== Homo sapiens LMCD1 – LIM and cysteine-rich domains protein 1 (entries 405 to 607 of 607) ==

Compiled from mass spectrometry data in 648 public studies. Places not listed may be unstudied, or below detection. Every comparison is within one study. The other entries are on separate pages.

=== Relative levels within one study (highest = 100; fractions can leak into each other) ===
- foreskin fibroblasts 100, embryoid bodies 15, induced pluripotent stem cells 15
- induced pluripotent stem cells 100, HT-29 cells 30, RKO cells 9
- foreskin fibroblasts 100, embryoid bodies 38, embryonic stem cells 28
- foreskin fibroblasts 100, embryonic stem cells 41, embryoid bodies 32
- SET-2 cells 100, HEL92.1.7 cells 41, UT-7 cells 26, KG-1a cells 18, down to MV4-11 cells 4
- A375 cells 100, G-361 cells 71, RPMI-7951 cells 71, SK-MEL-3 cells 60, down to SH-4 cells 11
- COG-LL-356h cells 100, CCRF-SB cells 51, SEM cells 49, ALL-PO cells 43, down to KARPAS-45 cells 5
- TT cells 100, COR-L24 cells 61, KYSE-270 cells 21, SU.86.86 cells 6
- embryonic stem cells 100, foreskin fibroblasts 81
- CAL-33 cells 100, SK-N-AS cells 65, HEK293T cells 26, Jurkat cells 24
- U2OS cells 100, RPE1 cells 22, HEK293T cells 9, HCT116 cells 6
- SNU-387 cells 100, SNU-182 cells 77, Hep3B cells 50, PLC/PRF/5 cells 49, down to HuH-6 cells 8
- SK-MEL-147 cells 100, SK-MEL-2 cells 89, LPS141 cells 80, NCI-H1975 cells 79, down to BLM cells 12
- AsPC-1 cells 100, PANC-1 cells 63, HPAC cells 24, Panc 10.05 cells 4, down to SW1990 cells 2
- U2OS cells 100, A549 cells 46, HepG2 cells 8, GAMG cells 7, down to RKO cells 1
- SNU-387 cells 100, SNU-182 cells 77, Hep3B cells 50, PLC/PRF/5 cells 49, down to Huh-6 cells 8
- NCI-H1975 cells culture medium 100, NCI-H1437 cells culture medium 51, NCI-H23 cells culture medium 24
- pancreatic stellate cells 100, PANC-1 and stellate cell co-culture 46, PANC-1 cells 32
- pancreatic stellate cells 100, PANC-1 and stellate cell co-culture 23, PANC-1 cells 13
- NIH:OVCAR-3 cells 100, KURAMOCHI cells 40, A2780 cells 28, ES-2 cells 26, down to OVSAHO cells 11
- gastric tumor stroma 100, gastric tumor tissue immune cells 17

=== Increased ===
- human A375 melanoma cells | gemcitabine (20 nM, 24 h) vs untreated | 1.6-fold (n=3)
- human A549 lung carcinoma cells | PRDX6 knockdown vs control siRNA | 1.6-fold (n=3)
- human A673 Ewing sarcoma cells with doxycycline-inducible EWSR1-FLI1 shRNA | doxycycline-induced EWSR1-FLI1 knockdown vs untreated | 2.3-fold (n=3)
- primary B cells isolated from human peripheral blood and cultured | EBV infection (28 days) vs uninfected | 1.8-fold (n=3)
- surgically resected breast tissue from patients with triple-negative breast cancer | triple-negative breast tumor vs matched adjacent non-tumor tissue | 2.4-fold (n=9)
- human Calu-3 cells | SARS-CoV-2 infection (24 h) vs mock | 1.4-fold (n=3)
- colon mucosa from surgical resections of humans | inflamed Crohn's disease vs non-IBD control | 2.3-fold (n=8)
- colorectal adenocarcinoma tissue of colorectal cancer patients vs colonic mucosa of colorectal cancer patients | colorectal adenocarcinoma vs matched benign colonic mucosa | 3.2-fold (n=15)
- cultured human cells | covalent PIN1 inhibitor CL41 vs DMSO | 1.5-fold (n=2)
- cultured human cells | covalent PIN1 inhibitor CL71 vs DMSO | 1.6-fold (n=2)
- cultured human cells | FBL knockdown vs scrambled control, 96 h | 1.4-fold (n=3)
- embryoid bodies differentiated from human H9 embryonic stem cells vs human H9 embryonic stem cells | embryoid body differentiation vs undifferentiated stem cells | 1.3-fold (n=3)
- human EW-1 Ewing sarcoma cells with doxycycline-inducible EWSR1-FLI1 shRNA | doxycycline-induced EWSR1-FLI1 knockdown vs untreated | 2.7-fold (n=3)
- patient-derived GNS166 glioma stem cells cultured as adherent neural stem cell cultures | 5 µM FRB44 vs untreated | 3.8-fold (n=4)
- patient-derived GNS166 glioma stem cells cultured as adherent neural stem cell cultures | 5 µM FRB56 vs untreated | 3.8-fold (n=4)
- human HCCLM3 hepatocellular carcinoma cells | TGFB1 (10 ng/mL, 48 h) vs untreated | 2.5-fold (n=3)
- human HCT116 colorectal cancer cells | BRG1 knockout after 8 months vs early time point | 1.4-fold (n=2)
- human FreeStyle 293-F (HEK293) suspension cells | AAV5 triple transfection (72 h) vs mock transfection | 3-fold (n=3)
- human HEK293 cells | ATP5F1B knockout vs wild type | 2.2-fold (n=3)
- human HEK293 wild-type cells | hypoxia (1% O2, 1 week) vs normoxia (21% O2) | 3.1-fold (n=3)
- human HEK293T cells | chronic heat stress 39 °C for 1 day vs 37 °C, wild type | 1.8-fold (n=3)
- human HEK293T cells | chronic heat stress 39 °C for 4 days vs 37 °C, wild type | 1.5-fold (n=3)
- human HEK293T cells | chronic heat stress 39 °C for 1 day vs 37 °C, Hsp90α knockout | 1.7-fold (n=3)
- human HEK293T cells | chronic heat stress 39 °C for 4 days vs 37 °C, Hsp90α knockout | 3.4-fold (n=3)
- human HEK293T cells | chronic heat stress 39 °C for 4 days vs 37 °C, Hsp90β knockout | 2.2-fold (n=3)
- human HEK293T cells | NDUFAF4 knockout vs wild type | 2.9-fold (n=3)
- human HEK293T cells | NDUFB10 knockout vs wild type | 3.8-fold (n=3)
- secreted proteins in serum-free conditioned medium of human HS-5 bone marrow stromal cells | LYN knockout vs wild type | quantified only in LYN KO (n=3)
- human hTERT RPE-1 retinal pigment epithelial cells | ionizing radiation-induced senescence vs proliferating cells | 2-fold (n=4)
- human Huh7 hepatoma cells | SARS-CoV infection (48 h) vs mock | 1.4-fold (n=3)
- human Huh7.5 hepatoma cells transduced with lentivirus | Zika virus infection vs mock, in empty-vector control cells | 3.9-fold (n=4)
- human Huh7.5 hepatoma cells transduced with lentivirus | dengue virus 2 infection vs mock, in empty-vector control cells | 4.8-fold (n=5)
- proliferative early-passage human IMR90 lung fibroblasts | DMAG-17 (3 days) vs untreated | 1.6-fold (n=3)
- proliferative early-passage human IMR90 lung fibroblasts | serum starvation (0.01% FBS, 1 day) vs complete medium | 2.5-fold (n=3)
- induced hepatocytes differentiated from human iPSCs in culture vs human induced pluripotent stem cells | induced hepatocytes vs iPSCs, both control | 3.3-fold (n=5)
- decellularized extracellular matrix deposited by iPSC-derived cardiac fibroblasts | pro-fibrotic conditions (no bFGF, higher seeding density) vs control (bFGF) | 13-fold (n=3)
- human induced pluripotent stem cells differentiated into keratinocytes in culture | passage 0 vs day 17 of differentiation | 1.7-fold (n=5)
- human NGN3-inducible iPSC-derived neurons (NGN3m line) differentiated in culture | day 1 vs day 0 of doxycycline-induced NGN3 differentiation | 3.4-fold (n=3)
- human NGN3-inducible iPSC-derived neurons (NGN3m line) differentiated in culture | day 3 vs day 0 of doxycycline-induced NGN3 differentiation | 1.8-fold (n=3)
- human Ff-I01 iPSCs differentiated into hepatocyte-like cells in 2D culture | day 4 of differentiation vs day 0 iPSCs | 6.3-fold (n=2)
- human Ff-I01 iPSCs differentiated into hepatocyte-like cells in 2D culture | day 7 of differentiation vs day 0 iPSCs | 3.3-fold (n=3)
- human Ff-I01 iPSCs differentiated into hepatocyte-like cells in 2D culture | day 9 of differentiation vs day 0 iPSCs | 1.9-fold (n=3)
- human Ff-I01 iPSCs differentiated into hepatocyte-like cells in 2D culture | day 21 of differentiation vs day 0 iPSCs | 2-fold (n=3)
- human K029A melanoma cells | chronic BRAF-inhibitor resistant vs parental, both DMSO-treated | 19-fold (n=3)
- kidney organoids differentiated from human induced pluripotent stem cells | day 34 vs day 22 of differentiation | 1.5-fold (n=3)
- culture medium of human kidney PDGFRβ+ mesenchymal cells | TGF-β1 (48 h) vs untreated | 1.7-fold (n=3)
- culture medium of human kidney PDGFRβ+ mesenchymal cells | TGF-β1 (72 h) vs untreated | 2.1-fold (n=3)
- culture medium of human kidney PDGFRβ+ mesenchymal cells | TGF-β1 (96 h) vs untreated | 2.4-fold (n=3)
- primary human kidney proximal tubular epithelial cells (hTECs) expanded in culture | TGF-β for 48 h (samples labelled tgfb_1ug) vs untreated | 1.3-fold (n=3)
- primary human kidney proximal tubular epithelial cells (hTECs) expanded in culture | TGF-β for 48 h (samples labelled tgfb_2ug) vs untreated | 1.3-fold (n=3)
- immortalized human KM155C25 skeletal muscle satellite cells | differentiation day 4 (96 h) vs proliferating myoblasts (day -1) | 1.3-fold (n=3)
- human LM3 hepatocellular carcinoma cells | MALAT1 knockdown vs negative control | quantified only in MALAT1 knockdown (n=3)
- human LX2 hepatic stellate cells | TGFb vs serum-free medium alone | 3-fold (n=3)
- human LX-2 hepatic stellate cell line lysates | TGF-β1 vs untreated | 2.8-fold (n=6)
- conditioned medium of human LX-2 hepatic stellate cell line | TGF-β1 vs untreated | 2-fold (n=4)
- laser-microdissected cells from FFPE lymph node tissue of a patient with composite lymphoma | classical Hodgkin lymphoma cells vs germinal centre B cells | quantified only in cHL (n=4, technical repeats)
- human MCF10A cells | TGF-β1 (10 days) vs untreated | 6.7-fold (n=2)
- human MCF-7 breast cancer cells | FGF2 (24 h) vs control | 6.7-fold (n=3)
- human MCF-7 breast cancer cells | FGF4 (24 h) vs control | 6.2-fold (n=3)
- human MCF-7 breast cancer cells FACS-sorted from 3D spheroids | co-culture with neural progenitor cells vs spheroids alone | 1.5-fold (n=4)
- human MCF7 breast cancer cells | STARD7 shRNA knockdown vs control shRNA | 3.2-fold (n=3)
- human MCF7 breast cancer cells | long-term estrogen-deprived (LTED) vs parental, both serum-starved and unstimulated | 7-fold (n=3)
- human MCF7 breast cancer cells | long-term estrogen-deprived (LTED) cells in their own estrogen-free medium vs parental cells in normal medium | 9.4-fold (n=3)
- human MCF7 breast cancer cells | tamoxifen-resistant (TAMR) cells with 4-hydroxytamoxifen vs parental cells in normal medium | 1.5-fold (n=3)
- human MCF7 breast cancer cells | long-term estrogen deprivation vs parental regular medium | 7.4-fold (n=3)
- human MDA-MB-231 breast cancer cells | palbociclib (7 days) vs DMSO, in serum-containing medium | 1.5-fold (n=2)
- human MDA-MB-231 breast cancer cells | palbociclib (7 days) vs DMSO, serum-free medium for the last 24 h | 1.4-fold (n=3)
- human MDA-MB-231 triple-negative breast cancer cells | radioresistant vs parental (radiosensitive) | 4.2-fold (n=3)
- primary human myotubes differentiated in culture from skeletal muscle myoblasts in serum-free medium | day 10 vs day 1 of differentiation, with IGF1 | 1.7-fold (n=4)
- conditioned medium of immortalized Duchenne muscular dystrophy human myotubes | TGFb1 (20 ng/ml, 5 h) vs untreated, both with SETDB1 knockdown | 3.7-fold (n=3)
- human NB1 neuroblastoma cells | ALKAL2 (24 h) vs untreated | 3.5-fold (n=2)
- human NCI-H1975 lung carcinoma cells | TGF-beta (24 h) vs unstimulated | quantified only in H1975 TGF-beta (n=3)
- formalin-fixed paraffin-embedded pancreas tissue from people | acinar cell carcinoma vs normal | 2-fold (n=9)
- formalin-fixed paraffin-embedded pancreas tissue from people | pancreatic ductal adenocarcinoma vs normal | 3.7-fold (n=9)
- human PSN1 pancreatic cancer cells | JNJ-64619178 plus indisulam (96 h) vs DMSO | 1.7-fold (n=8)
- human ReNcell neural stem cells differentiated into neurons | day 3 vs day 0 of neuronal induction, 2D culture | 1.5-fold (n=2)
- human ReNcell neural stem cells differentiated into neurons | day 8 vs day 0 of neuronal induction, 2D culture | 1.9-fold (n=2)
- human ReNcell neural stem cells differentiated into neurons | day 18 vs day 0 of neuronal induction, 2D culture | 3.6-fold (n=2)
- human ReNcell neural stem cells differentiated into neurons | day 8 vs day 0 of neuronal induction, 3D culture | 1.4-fold (n=2)
- human ReNcell neural stem cells differentiated into neurons | day 18 vs day 0 of neuronal induction, 3D culture | 1.8-fold (n=2)
- human induced pluripotent stem cell-derived retinal pigment epithelium monolayers | 12 h after enzymatic dissociation vs undissociated monolayer | 1.9-fold (n=3)
- human induced pluripotent stem cell-derived retinal pigment epithelium monolayers | 48 h after enzymatic dissociation vs undissociated monolayer | 1.4-fold (n=3)
- human RPE1 cells arrested in G1 with palbociclib | palbociclib 6 days vs 2 days | 1.3-fold (n=3)
- human RPE1 cells arrested in G1 with palbociclib | palbociclib alone (enlarged) vs palbociclib plus Torin1 for 6 days | 1.5-fold (n=3)
- human SH-SY5Y neuroblastoma cells | heterozygous USP7 knockout vs wild type, undifferentiated | 1.8-fold (n=3)
- human SH-SY5Y neuroblastoma cells | FT671 vs DMSO, undifferentiated | 2.5-fold (n=3)
- human SKBR3 cells | 10-fold excess cysteine vs complete medium (24 h) | 1.7-fold (n=3)
- human SKOV3-IP1 ovarian cancer cells | 500 nM decitabine vs untreated | 2.2-fold (n=3)
- human SW620 colorectal adenocarcinoma cells vs human SW480 colorectal adenocarcinoma cells | SW620 vs SW480 cells | 2.7-fold (n=3)
- syncytiotrophoblasts differentiated in culture from human trophoblast stem cells | BAP1 overexpression vs control, after syncytiotrophoblast differentiation | 1.6-fold (n=3)
- human TC-32 Ewing sarcoma cells with doxycycline-inducible EWSR1-FLI1 shRNA | doxycycline-induced EWSR1-FLI1 knockdown vs untreated | 2.8-fold (n=3)
- human U251 glioblastoma cells | 1 µM L41 (72 h) vs untreated | 1.8-fold (n=3)
- human U251 glioblastoma cells | 10 µM L41 (72 h) vs untreated | 1.6-fold (n=3)

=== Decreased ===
- human A375 melanoma cells | BRAF inhibitor-resistant vs sensitive A375 cells | 2.2-fold (n=3)
- human A549 lung adenocarcinoma cells | dexamethasone (1 µM, 48 h) vs untreated | 2.5-fold (n=4)
- adrenal gland tissue from children | adrenocortical tumour vs normal adrenal tissue | 2.6-fold (n=32)
- primary human brain astrocytes cultured from healthy cortical tissue | SARS-CoV-2 infection vs mock | 1.7-fold (n=3)
- primary human brain astrocytes cultured from healthy cortical tissue | HIV-1 and SARS-CoV-2 co-infection vs mock | 2-fold (n=3)
- primary B cells isolated from human peripheral blood and cultured | EBV infection (2 days) vs uninfected | 1.6-fold (n=3)
- primary B cells isolated from human peripheral blood and cultured | EBV infection (4 days) vs uninfected | 1.8-fold (n=3)
- human bone marrow-derived mesenchymal stromal cells expanded in culture | adipogenic differentiation (14 days) vs undifferentiated | 4.3-fold (n=5)
- human BT474 breast cancer cells | 20 µM E2 vs untreated | 1.7-fold (n=4)
- differentiated epithelial cells of human colon organoids grown in vitro vs stem cells of human colon organoids grown in vitro | differentiated cells vs stem cells | 2.3-fold (n=3)
- 10-week cortical organoids differentiated from human induced pluripotent stem cells vs human induced pluripotent stem cells (UCLiOO017-A-1 line) | cortical organoids (IDMA medium) vs undifferentiated iPSCs | quantified only in iPSC (n=3)
- 10-week cortical organoids differentiated from human induced pluripotent stem cells vs human induced pluripotent stem cells (UCLiOO017-A-1 line) | cortical organoids (BrainPhys medium) vs undifferentiated iPSCs | 2.5-fold (n=3)
- normal human dermal fibroblasts cultured in vitro | conversion into adipocyte-like cells vs non-converted fibroblasts | 2.7-fold (n=6)
- human neural stem cells differentiated in culture for 14 days vs human neural stem cells in culture | 14 days of differentiation (PBS) vs undifferentiated | 2.2-fold (n=3)
- human neocortex-derived neuroepithelial stem cell cultures | 30 days of differentiation vs undifferentiated stem cells | 2.9-fold (n=3)
- human neocortex-derived neuroepithelial stem cell cultures | 60 days of differentiation vs undifferentiated stem cells | 4-fold (n=3)
- human neocortex-derived neuroepithelial stem cell cultures | 90 days of differentiation vs undifferentiated stem cells | 4.1-fold (n=3)
- human neocortex-derived neuroepithelial stem cell cultures | 120 days of differentiation vs undifferentiated stem cells | 5.2-fold (n=2)
- adipocytes differentiated in culture from stromal vascular fraction cells of human subcutaneous adipose tissue | rosiglitazone vs solvent control | 2-fold (n=7)
- embryoid bodies differentiated from human HS980 embryonic stem cells vs human HS980 embryonic stem cells | embryoid body differentiation vs undifferentiated stem cells | 1.3-fold (n=3)
- frontal cortex tissue homogenates from human donors | cerebral amyloid angiopathy vs non-demented controls (Braak 0-3) | 1.6-fold (n=5)
- human HFF-1 foreskin fibroblasts | HCMV infection (48 h) vs mock, in wild-type cells | 2.7-fold (n=4)
- human HFF-1 foreskin fibroblasts | HCMV infection (72 h) vs mock, in wild-type cells | 4-fold (n=4)
- human HFF-1 foreskin fibroblasts | HCMV infection (48 h) vs mock, in ZAP knockout cells | 1.6-fold (n=4)
- human HFF-1 foreskin fibroblasts | HCMV infection (72 h) vs mock, in ZAP knockout cells | 3-fold (n=4)
- human hiPSC-derived Ngn2-induced neurons vs human hiPSCs | Ngn2-induced neurons (18 days) vs hiPSCs | 2.1-fold (n=2)
- H9 human embryonic stem cells differentiating into induced neurons by NGN2 induction | day 2 vs day 0 of neuronal differentiation | 1.8-fold (n=2)
- H9 human embryonic stem cells differentiating into induced neurons by NGN2 induction | day 4 vs day 0 of neuronal differentiation | 2.3-fold (n=2)
- H9 human embryonic stem cells differentiating into induced neurons by NGN2 induction | day 6 vs day 0 of neuronal differentiation | 2.1-fold (n=2)
- H9 human embryonic stem cells differentiating into induced neurons by NGN2 induction | day 8 vs day 0 of neuronal differentiation | 1.9-fold (n=2); this study has 2 more such comparisons
- human iPSC-derived cells carrying doxycycline-inducible NGN2, cultured feeder-free | day 7 of neuronal induction vs undifferentiated iPSCs | 3.8-fold (n=3)
- human iPSC-derived cells carrying doxycycline-inducible NGN2, cultured feeder-free | day 14 of neuronal induction vs undifferentiated iPSCs | 4.3-fold (n=3)
- human induced pluripotent stem cells 201B7 vs human dermal fibroblasts HDF1388 in culture | iPSC 201B7 vs parental dermal fibroblasts | 7.5-fold (n=3)
- infrarenal abdominal aorta tissue from human adults | aneurysm tissue without thrombus vs control aorta | 8.9-fold (n=5)
- human KOLF2.1J iPSCs differentiated into neurons in culture | day 3 of neuronal differentiation vs undifferentiated iPSCs | 2.4-fold (n=5)
- human KOLF2.1J iPSCs differentiated into neurons in culture | day 7 of neuronal differentiation vs undifferentiated iPSCs | 8.2-fold (n=5)
- human KOLF2.1J iPSCs differentiated into neurons in culture | day 10 of neuronal differentiation vs undifferentiated iPSCs | 11-fold (n=5)
- human KOLF2.1J iPSCs differentiated into neurons in culture | day 14 of neuronal differentiation vs undifferentiated iPSCs | 8.9-fold (n=5); this study has 2 more such comparisons
- human NGN3-inducible iPSC-derived neurons (NGN3m line) differentiated in culture | day 5 vs day 0 of doxycycline-induced NGN3 differentiation | 2.7-fold (n=3)
- human NGN3-inducible iPSC-derived neurons (NGN3m line) differentiated in culture | day 5 vs day 3 of doxycycline-induced NGN3 differentiation | 5.2-fold (n=3)
- human Ff-I01 iPSCs differentiated into hepatocyte-like cells in 2D culture | day 17 of differentiation vs day 0 iPSCs | 1.6-fold (n=2)
- human jejunal enteroids derived from adult stem cells | basal-out suspension culture vs Matrigel culture, both in differentiation medium for 6 days | 12-fold (n=4)
- human jejunal enteroids derived from adult stem cells | apical-out suspension culture vs Matrigel culture, both in differentiation medium for 6 days | 12-fold (n=4)
- fresh-frozen tumour tissue from patients with liver or bile duct cancers | hepatocellular carcinoma vs intrahepatic cholangiocarcinoma on normal liver | 3.6-fold (n=6)
- lung tissue biopsies from adult patients | idiopathic pulmonary fibrosis vs control | 1.6-fold (n=11)
- lung tissue of non-small cell lung cancer patients | lung tumor vs normal tumor-adjacent tissue | 2.1-fold (n=25)
- human MCF-7 breast cancer cells | Melbourne Medium vs conventional DMEM, both in 2D culture | 1.6-fold (n=4)
- human MCF-7 breast cancer cells | human plasma-like medium vs conventional DMEM, both in 2D culture | 1.9-fold (n=4)
- human MDA-MB-231 triple-negative breast cancer cells | cisplatin-resistant vs cisplatin-sensitive | 1.6-fold (n=3)
- human NB1 neuroblastoma cells | ALKAL2 with lorlatinib vs ALKAL2 alone, 24 h | 3.8-fold (n=2)
- human NCI-H1944 lung adenocarcinoma cells | IFN-γ (48 h) vs no IFN-γ, both with PTP4A1 siRNA | 1.4-fold (n=3)
- human OCI-Ly18 diffuse large B cell lymphoma cells | EZH2 inhibitor vs DMSO | 3.7-fold (n=4)
- pancreatic cells differentiated in vitro from human embryonic stem cell line HUES8 | day 59 duct-like organoids vs day 13 pancreatic progenitors | 1.6-fold (n=3)
- in vitro differentiated human SGBS adipocytes | 10 µM TBBPS vs DMSO (8 days) | 1.5-fold (n=4)
- human SH-SY5Y neuroblastoma cells | differentiated vs undifferentiated, wild type | 2.5-fold (n=3)
- human SH-SY5Y neuroblastoma cells | differentiation for 10 days vs undifferentiated, wild type | 9.5-fold (n=3)
- human T-5H-FC#1 myxoid liposarcoma model cells transduced with lentiviral shRNA, grown as adherent monolayer cultures | GPX1 shRNA knockdown vs non-targeting control shRNA | 1.9-fold (n=3)
- human U251 glioblastoma cells under continuous temozolomide treatment | temozolomide for 21 days vs untreated | 1.7-fold (n=5)
- human U-2 OS osteosarcoma cells | 32 °C vs 37 °C in non-silencing control cells | 1.5-fold (n=4)
- primary human umbilical vein endothelial cells (HUVEC) | 1 mM glyoxal (48 h) vs untreated | 1.6-fold (n=4)
- primary human umbilical vein endothelial cells (HUVEC) cultured in vitro | 1 mM glyoxal (48 h) vs untreated | 1.8-fold (n=4)

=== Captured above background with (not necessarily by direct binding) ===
- streptavidin pull-downs of cell-surface proximity-labelled human MEL562 melanoma cells | TLR7 probe vs IgG control | 7.5-fold (n=3)
- streptavidin pull-downs of biotin-phenol-labeled proteins from human UW228 medulloblastoma cells expressing FRS2 fusions | FRS2-APEX2 pull-down vs FRS2-mNeonGreen no-APEX control, in serum-free medium | quantified only in APEX2 serum-free (n=3)

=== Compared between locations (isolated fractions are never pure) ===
- Homo sapiens | embryonal carcinoma cells vs foreskin fibroblasts | quantified only in Fibroblasts (n=3)
- Homo sapiens | cancer-associated fibroblasts vs cancer cell lines | 7.9-fold higher (n=3)
- laser-capture microdissected formalin-fixed lung tissue from humans | epithelium overlying fibroblastic foci vs IPF alveoli | 3.5-fold lower (n=11)
- laser-microdissected epithelial cells from human fallopian tube lesions and high-grade serous carcinoma | FOXJ1-positive vs FOXJ1-negative epithelium | 2.3-fold lower (n=25)
- laser-capture microdissected formalin-fixed lung tissue from humans | fibroblastic foci vs IPF alveoli | 1.8-fold higher (n=12)
- Homo sapiens | fibroblasts vs iPSCs | 6.6-fold higher (n=3)
- Homo sapiens | foreskin fibroblasts vs H9 embryonic stem cells | 3.6-fold higher (n=3)
- Homo sapiens | foreskin fibroblasts vs HS980 embryonic stem cells | 2.4-fold higher (n=3)
- Homo sapiens foreskin fibroblasts | nuclear vs cytoplasmic fraction, mock-infected | 9.1-fold lower (n=3)
- Homo sapiens HEK293F cells | nuclear fraction vs cytoplasmic fraction | quantified only in cytoplasm input (n=4)
- Homo sapiens | hepatic stellate cells vs hepatocytes | quantified only in Stellate cells (n=3)
- Homo sapiens | HLE cells vs PH5CH hepatocytes | 1.5-fold higher (n=3)
- Homo sapiens | HT-29 cells vs iPSCs | 3.4-fold lower (n=3)
- Homo sapiens | KURAMOCHI vs OVSAHO cells | 3.6-fold higher (n=6)
- Homo sapiens | KURAMOCHI vs NIHOVCAR3 cells | 2.5-fold lower (n=6)
- Homo sapiens | KURAMOCHI vs CAOV3 cells | 2-fold higher (n=6)
- human neural stem cells | nucleus vs cytosol | 2.1-fold lower (n=4)
- Homo sapiens | stroma vs tumor epithelium | 6.2-fold higher (n=15)
- Homo sapiens | RKO cells vs iPSCs | 10-fold lower (n=3)

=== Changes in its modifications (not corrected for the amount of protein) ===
- S16 phosphorylation (Q9NZU5): human BL-2 Burkitt lymphoma cells | 30 min anti-IgM stimulation vs unstimulated, both with DMSO solvent | 1.4-fold lower (n=2)
- S16 phosphorylation (Q9NZU5): human cardiac myocytes (HCM) in culture | 10% serum (10 min) vs untreated | 2.7-fold lower (n=4)
- S16 phosphorylation (Q9NZU5): human ML-1 cells | 10% serum (10 min) vs untreated | 3.1-fold higher (n=4)
- S16 phosphorylation (Q9NZU5): differentiated human SGBS adipocytes at day 12 vs human SGBS preadipocytes | differentiated adipocytes (solvent) vs preadipocytes | quantified only in preadipocytes (n=4)
- S22 phosphorylation (Q9NZU5): human cardiac myocytes (HCM) in culture | 10% serum (10 min) vs untreated | 4.7-fold higher (n=4)
- S22 phosphorylation (Q9NZU5): human ML-1 cells | 10% serum (10 min) vs untreated | 5.1-fold higher (n=4)
- S254 phosphorylation (Q9NZU5): differentiated human SGBS adipocytes at day 12 vs human SGBS preadipocytes | differentiated adipocytes (solvent) vs preadipocytes | quantified only in preadipocytes (n=4)